**Phosphorylation sites in mouse 3T3-L1 adipocytes after short GSK3 inhibition with LY2090314**

Mouse 3T3-L1 fibroblasts were differentiated into adipocytes in culture, serum-starved, and then exposed for 20 minutes to 100 nM LY2090314, a potent ATP-competitive inhibitor of both GSK3 isoforms, or to DMSO vehicle. Phosphopeptides were enriched from whole-cell digests and quantified by label-free mass spectrometry. GSK3 usually phosphorylates a serine or threonine that sits a few residues upstream of a priming phosphosite, so direct substrates are expected to lose phosphorylation when the kinase is blocked.

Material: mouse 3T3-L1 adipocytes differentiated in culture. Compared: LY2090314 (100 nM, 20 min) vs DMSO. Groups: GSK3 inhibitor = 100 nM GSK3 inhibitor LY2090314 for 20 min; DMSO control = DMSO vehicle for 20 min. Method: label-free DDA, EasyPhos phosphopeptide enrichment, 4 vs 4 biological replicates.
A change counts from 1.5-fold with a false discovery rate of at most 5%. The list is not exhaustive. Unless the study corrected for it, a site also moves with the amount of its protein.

Of 7798 phosphorylation sites compared, 62 were higher and 153 lower in “GSK3 inhibitor” than in “DMSO control”.

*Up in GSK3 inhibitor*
• Microtubule-associated protein 1A (Map1a S1008) [Q9QYR6] | 8.8-fold, 4/4 agree, q=3e-05
• MICOS complex subunit Mic19 (Chchd3 S58) [Q9CRB9] | 5.7-fold, 3/3 agree, q=0.0006
• Forkhead box protein K2 (Foxk2 S389) [Q3UCQ1] | 5.4-fold, 4/4 agree, q=6e-05
• AHNAK nucleoprotein (Ahnak T4950) [E9Q616] | 5.1-fold, 4/4 agree, q=0.002
• AHNAK nucleoprotein (Ahnak T4342) [E9Q616] | 4.4-fold, 4/4 agree, q=0.007
• AHNAK nucleoprotein (Ahnak T423) [E9Q616] | 3.9-fold, 4/4 agree, q=0.002
• Zinc finger CCCH-type antiviral protein 1 (Zc3hav1 S257) [Q3UPF5] | 3.4-fold, 4/4 agree, q=0.008
• CTTNBP2 N-terminal-like protein (Cttnbp2nl S488) [Q99LJ0] | 3.3-fold, 4/4 agree, q=0.0007
• TOX high mobility group box family member 4 (Tox4 S182) [Q8BU11] | 2.8-fold, 4/4 agree, q=0.04
• MRG/MORF4L-binding protein (Mrgbp S195) [Q9DAT2] | 2.6-fold, 4/4 agree, q=0.0002
• GRAM domain-containing protein 4 (Gramd4 S79) [Q8CB44] | 2.5-fold, 4/4 agree, q=0.04
• Negative elongation factor A (Nelfa T277) [Q8BG30] | 2.5-fold, 4/4 agree, q=0.001
• mRNA (2'-O-methyladenosine-N(6)-)-methyltransferase (Pcif1 T150) [P59114] | 2.4-fold, 2/2 agree, q=0.05
• Symplekin (Sympk S494) [Q80X82] | 2.4-fold, 4/4 agree, q=0.009
• Zinc finger protein 423 (Znf423 S1062) [Q80TS5] | 2.4-fold, 4/4 agree, q=0.004
• Transcription initiation factor TFIID subunit 9 (Taf9 S149) [Q8VI33] | 2.4-fold, 4/4 agree, q=0.006
• Microtubule-associated protein 1A (Map1a S991) [Q9QYR6] | 2.4-fold, 4/4 agree, q=0.0003
• AP2-associated protein kinase 1 (Aak1 S668) [Q3UHJ0] | 2.3-fold, 4/4 agree, q=0.03
• Plectin (Plec T4037) [Q9QXS1] | 2.3-fold, 4/4 agree, q=0.003
• Glycogen [starch] synthase, muscle (Gys1 S728) [Q9Z1E4] | 2.3-fold, 4/4 agree, q=0.04
• Pantothenate kinase 2, mitochondrial (Pank2 S55) [Q7M753] | 2.3-fold, 4/4 agree, q=0.01
• Nuclear cap-binding protein subunit 1 (Ncbp1 S7) [Q3UYV9] | 2.2-fold, 4/4 agree, q=0.003
• Syntaxin-binding protein 5 (Stxbp5 S724) [Q8K400] | 2.2-fold, 4/4 agree, q=0.04
• THO complex subunit 5 homolog (Thoc5 T328) [Q8BKT7] | 2.2-fold, 4/4 agree, q=0.005
• UDP-glucose 6-dehydrogenase (Ugdh T474) [O70475] | 2.1-fold, 4/4 agree, q=0.004
• Zinc finger protein ubi-d4 (Dpf2 S244) [Q61103] | 2.1-fold, 3/3 agree, q=0.04
• Synaptojanin-1 (Synj1 S1053) [Q8CHC4] | 2.1-fold, 2/2 agree, q=0.04
• Ataxin-2-like protein (Atxn2l S389) [Q7TQH0] | 2.1-fold, 4/4 agree, q=0.02
• Mitotic deacetylase associated SANT domain protein (Mideas S653) [E9Q2I4] | 2.1-fold, 4/4 agree, q=0.0004
• Nuclear factor 1 A-type (Nfia S303) [Q02780] | 2-fold, 4/4 agree, q=0.007
• Zinc finger CCCH domain-containing protein 11A (Zc3h11a S740) [Q6NZF1] | 2-fold, 4/4 agree, q=0.007
• SAM and SH3 domain-containing protein 1 (Sash1 S241) [P59808] | 2-fold, 4/4 agree, q=0.003
• Zinc finger C3HC-type protein 1 (Zc3hc1 S406) [Q80YV2] | 2-fold, 4/4 agree, q=0.005
• F-BAR domain only protein 2 (Fcho2 T452 and/or S467) [Q3UQN2] | 1.9-fold, 3/3 agree, q=0.02
• Testis-expressed protein 2 (Tex2 S795) [Q6ZPJ0] | 1.9-fold, 3/3 agree, q=0.005
• Mitotic deacetylase associated SANT domain protein (Mideas T647) [E9Q2I4] | 1.9-fold, 4/4 agree, q=0.04
• CLIP-associating protein 1 (Clasp1 S588) [Q80TV8] | 1.9-fold, 4/4 agree, q=0.03
• RB1-inducible coiled-coil protein 1 (Rb1cc1 S257) [Q9ESK9] | 1.9-fold, 4/4 agree, q=0.04
• Mitoguardin 2 (Miga2 S121) [Q8BK03] | 1.9-fold, 4/4 agree, q=0.04
• Protein Aster-A (Gramd1a S269) [Q8VEF1] | 1.8-fold, 4/4 agree, q=0.002
• Ubiquitin conjugation factor E4 B (Ube4b S31) [Q9ES00] | 1.8-fold, 4/4 agree, q=0.02
• Mitotic deacetylase associated SANT domain protein (Mideas S456) [E9Q2I4] | 1.8-fold, 4/4 agree, q=0.01
• Zinc finger CCCH domain-containing protein 11A (Zc3h11a S743) [Q6NZF1] | 1.8-fold, 4/4 agree, q=0.02
• Membrane-associated phosphatidylinositol transfer protein 1 (Pitpnm1 S600) [O35954] | 1.8-fold, 4/4 agree, q=0.005
• Plectin (Plec S4393) [Q9QXS1] | 1.7-fold, 4/4 agree, q=0.04
• Target of Myb1 membrane trafficking protein (Tom1 S359) [O88746] | 1.7-fold, 4/4 agree, q=0.01
• mRNA (2'-O-methyladenosine-N(6)-)-methyltransferase (Pcif1 S14) [P59114] | 1.6-fold, 4/4 agree, q=0.01
• E3 ubiquitin-protein ligase Mdm2 (Mdm2 S183) [P23804] | 1.6-fold, 4/4 agree, q=0.008
• B-cell CLL/lymphoma 9-like protein (Bcl9l S118) [Q67FY2] | 1.6-fold, 4/4 agree, q=0.03
• Serine/arginine-rich splicing factor 6 (Srsf6 S299) [Q3TWW8] | 1.6-fold, 4/4 agree, q=0.02
• Sodium bicarbonate cotransporter 3 (Slc4a7 T951) [Q8BTY2] | 1.6-fold, 4/4 agree, q=0.03
• Metaxin (Mtx3 S311) [D3YTP3] | 1.6-fold, 4/4 agree, q=0.007
• Target of Myb1 membrane trafficking protein (Tom1 S462) [O88746] | 1.6-fold, 4/4 agree, q=0.05
• Cyclic AMP-dependent transcription factor ATF-2 (Atf2 T51 and/or T53) [P16951] | 1.6-fold, 4/4 agree, q=0.01
• Matrin-3 (Matr3 S188) [Q8K310] | 1.6-fold, 4/4 agree, q=0.009
• ELAV-like protein 1 (Elavl1 S202) [P70372] | 1.6-fold, 4/4 agree, q=0.009
• Zinc finger ZZ-type and EF-hand domain-containing protein 1 (Zzef1 S1538) [Q5SSH7] | 1.6-fold, 4/4 agree, q=0.02
• Patatin-like phospholipase domain-containing protein 7 (Pnpla7 S379) [A2AJ88] | 1.6-fold, 4/4 agree, q=0.009
• Sorting nexin-19 (Snx19 S710) [Q6P4T1] | 1.6-fold, 4/4 agree, q=0.02
• Plectin (Plec S4396) [Q9QXS1] | 1.5-fold, 4/4 agree, q=0.03
• Trafficking protein particle complex subunit 12 (Trappc12 S338) [Q8K2L8] | 1.5-fold, 4/4 agree, q=0.01
• Nucleolar protein 10 (Nol10 S475) [Q5RJG1] | 1.5-fold, 4/4 agree, q=0.02

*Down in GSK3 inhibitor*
• CLIP-associating protein 2 (Clasp2 S531 and/or S535) [Q8BRT1] | 55-fold, 3/3 agree, q=5e-06
• Band 4.1-like protein 1 (Epb41l1 S437) [Q9Z2H5] | 22-fold, 3/3 agree, q=5e-06
• Glycogen [starch] synthase, muscle (Gys1 S649) [Q9Z1E4] | 21-fold, 4/4 agree, q=5e-06
• Perilipin-1 (Plin1 S126) [Q8CGN5] | 21-fold, 2/2 agree, q=0.0006
• KN motif and ankyrin repeat domain-containing protein 2 (Kank2 T14) [Q8BX02] | 18-fold, 3/3 agree, q=0.02
• General transcription factor IIF subunit 1 (Gtf2f1 S433) [Q3THK3] | 13-fold, 4/4 agree, q=2e-05
• GAS2-like protein 1 (Gas2l1 S482) [Q8JZP9] | 11-fold, 4/4 agree, q=5e-06
• Forkhead box protein K1 (Foxk1 T422) [P42128] | 11-fold, 3/3 agree, q=0.02
• Plectin (Plec S4389) [Q9QXS1] | 9.8-fold, 2/2 agree, q=4e-05
• Exportin-6 (Xpo6 S208) [Q924Z6] | 8.3-fold, 2/2 agree, q=0.0005
• Exportin-6 (Xpo6 T204) [Q924Z6] | 8.3-fold, 2/2 agree, q=6e-05
• Rabenosyn-5 (Rbsn S225) [Q80Y56] | 8.2-fold, 4/4 agree, q=5e-05
• Pre-B-cell leukemia transcription factor 2 (Pbx2 S330) [O35984] | 8.1-fold, 3/3 agree, q=0.0007
• TSC22 domain family protein 4 (Tsc22d4 S254 and/or S258) [Q9EQN3] | 7.6-fold, 4/4 agree, q=3e-06
• Cordon-bleu protein-like 1 (Cobll1 T304) [Q3UMF0] | 7.3-fold, 4/4 agree, q=0.0003
• Target of Myb1 membrane trafficking protein (Tom1 S355) [O88746] | 7.2-fold, 2/2 agree, q=0.02
• Forkhead box protein K1 (Foxk1 S454) [P42128] | 7-fold, 2/2 agree, q=0.001
• General transcription factor IIF subunit 1 (Gtf2f1 T389) [Q3THK3] | 6.7-fold, 4/4 agree, q=4e-05
• Regulatory-associated protein of mTOR (Rptor S859) [Q8K4Q0] | 6.7-fold, 4/4 agree, q=0.0001
• Gamma-adducin (Add3 S673) [Q9QYB5] | 6.6-fold, 2/2 agree, q=0.01
• Serine/threonine-protein kinase MRCK alpha (Cdc42bpa S1693) [Q3UU96] | 6.3-fold, 2/2 agree, q=0.001
• Sorbin and SH3 domain-containing protein 1 (Sorbs1 T51) [Q62417] | 6.2-fold, 4/4 agree, q=8e-05
• Arf-GAP domain and FG repeat-containing protein 1 (Agfg1 T177) [Q8K2K6] | 6.1-fold, 4/4 agree, q=0.0001
• AHNAK nucleoprotein (Ahnak T5567) [E9Q616] | 6-fold, 2/2 agree, q=0.001
• GRB10-interacting GYF protein 2 (Gigyf2 S26) [Q6Y7W8] | 6-fold, 4/4 agree, q=0.0007
• Deubiquitinating protein VCPIP1 (Vcpip1 S993) [Q8CDG3] | 5.8-fold, 4/4 agree, q=0.0001
• Ataxin-2-like protein (Atxn2l S687) [Q7TQH0] | 5.8-fold, 4/4 agree, q=0.001
• Akap11 T1128 and/or T1132 [E9Q774] | 5.6-fold, 2/2 agree, q=0.001
• Cordon-bleu protein-like 1 (Cobll1 T298) [Q3UMF0] | 5.4-fold, 3/3 agree, q=0.04
• Cdc42 effector protein 4 (Cdc42ep4 S136 and/or S140) [Q9JM96] | 4.9-fold, 2/2 agree, q=0.02
• Glycogen [starch] synthase, muscle (Gys1 S641) [Q9Z1E4] | 4.9-fold, 4/4 agree, q=5e-06
• Serine/threonine-protein kinase MRCK beta (Cdc42bpb S1695) [Q7TT50] | 4.7-fold, 2/2 agree, q=0.03
• Bcl-2-associated transcription factor 1 (Bclaf1 S263) [Q8K019] | 4.6-fold, 4/4 agree, q=0.04
• GRB10-interacting GYF protein 2 (Gigyf2 S30) [Q6Y7W8] | 4.6-fold, 2/2 agree, q=0.01
• Pericentriolar material 1 protein (Pcm1 S384) [Q9R0L6] | 4.6-fold, 2/2 agree, q=0.009
• Ubiquitin-associated protein 2-like (Ubap2l S625) [Q80X50] | 4.6-fold, 4/4 agree, q=7e-05
• Trafficking regulator of GLUT4 1 (Trarg1 S72) [Q8C838] | 4.4-fold, 2/2 agree, q=0.003
• Forkhead box protein K1 (Foxk1 S458) [P42128] | 4-fold, 4/4 agree, q=0.007
• MAP7 domain-containing protein 1 (Map7d1 S95) [A2AJI0] | 3.9-fold, 4/4 agree, q=0.001
• Palmitoyltransferase ZDHHC5 (Zdhhc5 S425) [Q8VDZ4] | 3.9-fold, 3/3 agree, q=0.002
• Reticulophagy regulator 2 (Retreg2 T274) [Q6NS82] | 3.9-fold, 3/3 agree, q=0.02
• Nuclear distribution protein nudE-like 1 (Ndel1 S194 and/or S198) [Q9ERR1] | 3.8-fold, 4/4 agree, q=0.002
• P2R1A-PPP2R2A-interacting phosphatase regulator 1 (Pabir1 S140) [Q9DB52] | 3.8-fold, 4/4 agree, q=0.0002
• Vacuolar protein sorting 13D (Vps13d S1039) [B1ART2] | 3.8-fold, 2/2 agree, q=0.02
• CLIP-associating protein 1 (Clasp1 S794) [Q80TV8] | 3.7-fold, 3/3 agree, q=0.02
• Cyclin-dependent kinase 13 (Cdk13 T1058) [Q69ZA1] | 3.7-fold, 3/3 agree, q=0.0006
• Mitogen-activated protein kinase kinase kinase 20 (Map3k20 S687) [Q9ESL4] | 3.7-fold, 4/4 agree, q=0.007
• Transcription factor EB (Tfeb S137) [Q9R210] | 3.6-fold, 3/3 agree, q=0.01
• DDB1- and CUL4-associated factor 8 (Dcaf8 S124) [Q8N7N5] | 3.5-fold, 4/4 agree, q=0.01
• Phosphatidate phosphatase LPIN1 (Lpin1 S468) [Q91ZP3] | 3.3-fold, 3/3 agree, q=0.007
• Gem-associated protein 5 (Gemin5 S1410) [Q8BX17] | 3.1-fold, 2/2 agree, q=0.003
• Rho family-interacting cell polarization regulator 1 (Ripor1 S347) [Q68FE6] | 3-fold, 4/4 agree, q=0.0006
• Arginine-glutamic acid dipeptide repeats protein (Rere S675) [Q80TZ9] | 3-fold, 4/4 agree, q=0.02
• Dihydropyrimidinase-related protein 3 (Dpysl3 T514 and/or S518) [Q62188] | 2.9-fold, 3/3 agree, q=0.03
• Stonin-1 (Ston1 S189) [Q8CDJ8] | 2.8-fold, 3/3 agree, q=0.002
• Family with sequence similarity 8, member A1 (Fam8a1 S27) [Q3URQ4] | 2.8-fold, 3/3 agree, q=0.004
• Glycogen [starch] synthase, muscle (Gys1 S645) [Q9Z1E4] | 2.8-fold, 4/4 agree, q=9e-05
• Caveolae-associated protein 2 (Cavin2 S359) [Q63918] | 2.7-fold, 4/4 agree, q=0.007
• General transcription factor IIF subunit 1 (Gtf2f1 T437) [Q3THK3] | 2.7-fold, 3/3 agree, q=0.04
• Plectin (Plec S4620) [Q9QXS1] | 2.7-fold, 4/4 agree, q=0.0008
• Cyclic AMP-dependent transcription factor ATF-7 (Atf7 T101) [Q8R0S1] | 2.6-fold, 4/4 agree, q=0.01
• Paralemmin-1 (Palm T145) [Q9Z0P4] | 2.6-fold, 4/4 agree, q=9e-05
• Mitogen-activated protein kinase kinase kinase 5 (Map3k5 S1036) [O35099] | 2.6-fold, 4/4 agree, q=0.007
• Histone-lysine N-methyltransferase EZH2 (Ezh2 T367) [Q61188] | 2.5-fold, 3/3 agree, q=0.003
• Band 4.1-like protein 1 (Epb41l1 S540) [Q9Z2H5] | 2.5-fold, 4/4 agree, q=0.02
• Etoposide-induced protein 2.4 (Ei24 S326) [Q61070] | 2.5-fold, 3/3 agree, q=0.007
• Zinc finger Ran-binding domain-containing protein 2 (Zranb2 S290) [Q9R020] | 2.4-fold, 4/4 agree, q=0.001
• Nuclear pore complex protein Nup107 (Nup107 T46) [Q8BH74] | 2.4-fold, 2/2 agree, q=0.05
• Alpha-parvin (Parva S8) [Q9EPC1] | 2.4-fold, 4/4 agree, q=0.007
• Ataxin-2 (Atxn2 S828) [O70305] | 2.3-fold, 3/3 agree, q=0.002
• Zinc finger transcription factor Trps1 (Trps1 S1062) [Q925H1] | 2.3-fold, 4/4 agree, q=0.009
• La-related protein 1 (Larp1 S498) [Q6ZQ58] | 2.3-fold, 4/4 agree, q=0.006
• CLIP-associating protein 1 (Clasp1 S1088) [Q80TV8] | 2.2-fold, 4/4 agree, q=0.001
• Ubiquitin carboxyl-terminal hydrolase 20 (Usp20 T378) [Q8C6M1] | 2.2-fold, 3/3 agree, q=0.004
• Zinc finger Ran-binding domain-containing protein 2 (Zranb2 S294) [Q9R020] | 2.2-fold, 3/3 agree, q=0.006
• SNARE-associated protein Snapin (Snapin T14) [Q9Z266] | 2.1-fold, 4/4 agree, q=0.004
• Activated CDC42 kinase 1 (Tnk2 S776) [O54967] | 2.1-fold, 3/3 agree, q=0.05
• Coiled-coil domain-containing protein 6 (Ccdc6 S237) [D3YZP9] | 2.1-fold, 4/4 agree, q=0.02
• Ral guanine nucleotide dissociation stimulator-like 3 (Rgl3 S506 and/or S509) [Q3UYI5] | 2-fold, 4/4 agree, q=0.008
• Protein phosphatase 1 regulatory subunit (Ppp1r3d T57) [A2AJW4] | 2-fold, 3/3 agree, q=0.02
• Rho GTPase-activating protein 24 (Arhgap24 S401) [Q8C4V1] | 2-fold, 2/2 agree, q=0.05
• GAS2-like protein 1 (Gas2l1 S493) [Q8JZP9] | 2-fold, 4/4 agree, q=0.003
• Dihydropyrimidinase-related protein 3 (Dpysl3 T509) [Q62188] | 2-fold, 4/4 agree, q=0.004
• Dedicator of cytokinesis protein 7 (Dock7 S1420) [Q8R1A4] | 2-fold, 4/4 agree, q=0.005
• Ataxin-2-like protein (Atxn2l S633 and/or T635) [Q7TQH0] | 2-fold, 4/4 agree, q=0.006
• Pleckstrin homology-like domain family B member 1 (Phldb1 S382) [Q6PDH0] | 2-fold, 4/4 agree, q=0.02
• Rho GTPase-activating protein 24 (Arhgap24 S405) [Q8C4V1] | 2-fold, 2/2 agree, q=0.02
• Trafficking kinesin-binding protein 1 (Trak1 S534) [Q6PD31] | 1.9-fold, 2/2 agree, q=0.04
• AHNAK nucleoprotein (Ahnak S213) [E9Q616] | 1.9-fold, 4/4 agree, q=0.003
• DNA replication licensing factor MCM3 (Mcm3 S672) [P25206] | 1.9-fold, 4/4 agree, q=0.03
• Transcriptional repressor p66-beta (Gatad2b S339) [Q8VHR5] | 1.9-fold, 3/3 agree, q=0.01
• Bifunctional 3'-5' exonuclease/ATP-dependent helicase WRN (Wrn S1049) [O09053] | 1.8-fold, 3/3 agree, q=0.007
• Choline-phosphate cytidylyltransferase A (Pcyt1a S315) [P49586] | 1.8-fold, 3/3 agree, q=0.02
• Caveolae-associated protein 2 (Cavin2 S293) [Q63918] | 1.8-fold, 4/4 agree, q=0.003
• Protein phosphatase 1 regulatory subunit (Ppp1r3d S54) [A2AJW4] | 1.8-fold, 4/4 agree, q=0.008
• Leucine-rich repeat and calponin homology domain-containing protein 1 (Lrch1 S518) [P62046] | 1.8-fold, 3/3 agree, q=0.01
• TP53-binding protein 1 (Tp53bp1 S1110) [P70399] | 1.8-fold, 4/4 agree, q=0.007
• PABIR family member 2 (Pabir2 S115 and/or S119) [Q6NZE7] | 1.8-fold, 4/4 agree, q=0.02
• Paxillin (Pxn S130) [Q8VI36] | 1.7-fold, 4/4 agree, q=0.01
• Transient receptor potential cation channel subfamily M member 7 (Trpm7 T1466) [Q923J1] | 1.6-fold, 3/3 agree, q=0.03
• Transmembrane protein 245 (Tmem245 S327) [B1AZA5] | 1.6-fold, 4/4 agree, q=0.02
• Rho GTPase-activating protein 35 (Arhgap35 S970) [Q91YM2] | 1.6-fold, 4/4 agree, q=0.03
• Protein phosphatase 1 regulatory subunit (Ppp1r3d S23) [A2AJW4] | 1.6-fold, 3/3 agree, q=0.01
• Endosialin (Cd248 S754) [Q91V98] | 1.6-fold, 4/4 agree, q=0.01
• Microtubule-associated protein 1S (Map1s S462) [Q8C052] | 1.6-fold, 4/4 agree, q=0.04
• Zinc finger CCCH domain-containing protein 4 (Zc3h4 S1270) [Q6ZPZ3] | 1.5-fold, 4/4 agree, q=0.01
• Centrosomal protein of 170 kDa protein B (Cep170b S1122) [Q80U49] | 1.5-fold, 4/4 agree, q=0.03
• Proline-rich AKT1 substrate 1 (Akt1s1 S88 and/or S92) [Q9D1F4] | 1.5-fold, 4/4 agree, q=0.008
• Ubiquitin carboxyl-terminal hydrolase 20 (Usp20 S374) [Q8C6M1] | 1.5-fold, 4/4 agree, q=0.04
• Ubiquitin-associated protein 2-like (Ubap2l S629) [Q80X50] | 1.5-fold, 4/4 agree, q=0.03
• Sister chromatid cohesion protein PDS5 homolog B (Pds5b S1162) [Q4VA53] | 1.5-fold, 4/4 agree, q=0.007

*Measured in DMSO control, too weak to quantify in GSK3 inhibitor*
• E3 ubiquitin-protein ligase TRIM56 (Trim56 S450) [Q80VI1] | 4/4 replicates
• Plectin (Plec S4629) [Q9QXS1] | 4/4 replicates
• Plectin (Plec S4633) [Q9QXS1] | 4/4 replicates
• Pleckstrin homology-like domain family B member 1 (Phldb1 S557) [Q6PDH0] | 4/4 replicates
• Pleckstrin homology-like domain family B member 1 (Phldb1 S553) [Q6PDH0] | 4/4 replicates
• Bifunctional 3'-5' exonuclease/ATP-dependent helicase WRN (Wrn S1045) [O09053] | 4/4 replicates
• GRIP1-associated protein 1 (Gripap1 S653) [Q8VD04] | 4/4 replicates
• Mitogen-activated protein kinase kinase kinase 7 (Map3k7 S427) [Q62073] | 4/4 replicates
• Forkhead box protein K2 (Foxk2 S415) [Q3UCQ1] | 4/4 replicates
• GAS2-like protein 1 (Gas2l1 S489) [Q8JZP9] | 4/4 replicates
• ATP-binding cassette sub-family C member 4 (Abcc4 T642) [E9Q236] | 4/4 replicates
• S-adenosylhomocysteine hydrolase-like protein 1 (Ahcyl1 S85) [Q80SW1] | 4/4 replicates
• Microtubule-associated protein 1S (Map1s S458) [Q8C052] | 4/4 replicates
• Phosphatidylinositide phosphatase SAC2 (Inpp5f S906) [Q8CDA1] | 4/4 replicates
• Pericentriolar material 1 protein (Pcm1 S378) [Q9R0L6] | 4/4 replicates
• La-related protein 4 (Larp4 S396) [Q8BWW4] | 4/4 replicates
• Eukaryotic translation initiation factor 4 gamma 3 (Eif4g3 S164) [Q80XI3] | 4/4 replicates
• Protein TANC1 (Tanc1 S60 and/or S64) [Q0VGY8] | 4/4 replicates
• Ubiquitin conjugation factor E4 B (Ube4b S101) [Q9ES00] | 4/4 replicates
• Serine/threonine-protein kinase 10 (Stk10 S449) [O55098] | 4/4 replicates
• SWI/SNF-related matrix-associated actin-dependent regulator of chromatin subfamily E member 1 (Smarce1 S353) [O54941] | 4/4 replicates
• Suppressor of fused homolog (Sufu S342) [Q9Z0P7] | 4/4 replicates
• CLIP-associating protein 2 (Clasp2 S461) [Q8BRT1] | 4/4 replicates
• Plectin (Plec S4625) [Q9QXS1] | 4/4 replicates
• Nuclear receptor-interacting protein 1 (Nrip1 S804) [Q8CBD1] | 4/4 replicates
• E3 ubiquitin-protein ligase NEDD4-like (Nedd4l S508 and/or S512) [Q8CFI0] | 4/4 replicates
• Mitogen-activated protein kinase kinase kinase 20 (Map3k20 S634) [Q9ESL4] | 4/4 replicates
• Serine/threonine-protein kinase D3 (Prkd3 S27) [Q8K1Y2] | 4/4 replicates
• MICAL-like protein 1 (Micall1 T477 and/or S481) [Q8BGT6] | 4/4 replicates
• Pleckstrin homology-like domain family B member 1 (Phldb1 S374) [Q6PDH0] | 4/4 replicates
• Ras association (RalGDS/AF-6) and pleckstrin homology domains 1 (Raph1 S214) [F2Z3U3] | 4/4 replicates
• Bromodomain-containing protein 8 (Brd8 S456) [Q8R3B7] | 4/4 replicates
• Transcriptional regulator ATRX (Atrx S586) [Q61687] | 4/4 replicates
• Ribosome-binding protein 1 (Rrbp1 S187) [Q99PL5] | 4/4 replicates
• RB1-inducible coiled-coil protein 1 (Rb1cc1 S281) [Q9ESK9] | 4/4 replicates
• Mitochondrial fission regulator 1-like (Mtfr1l S231) [Q9CWE0] | 4/4 replicates
• Serine/threonine-protein kinase MRCK beta (Cdc42bpb S1688) [Q7TT50] | 4/4 replicates
• Serine/threonine-protein kinase WNK3 (Wnk3 S674) [Q80XP9] | 4/4 replicates
• Protein ITPRID2 (Itprid2 T85) [Q922B9] | 4/4 replicates
• Testis-expressed protein 2 (Tex2 T261) [Q6ZPJ0] | 4/4 replicates
• NCK-associated protein 5 (Nckap5 S125 and/or S128) [E9QAE1] | 4/4 replicates
• Serine/threonine-protein phosphatase 6 regulatory subunit 3 (Ppp6r3 T820) [Q922D4] | 4/4 replicates

The steepest losses include well-established GSK3 targets: the glycogen synthase site Gys1 S649, CLASP2 and the forkhead factor FOXK1. Decreases are far larger and more numerous than increases, as expected when a constitutively active kinase is acutely switched off. Some of the increases may be indirect effects of the inhibition rather than direct targets.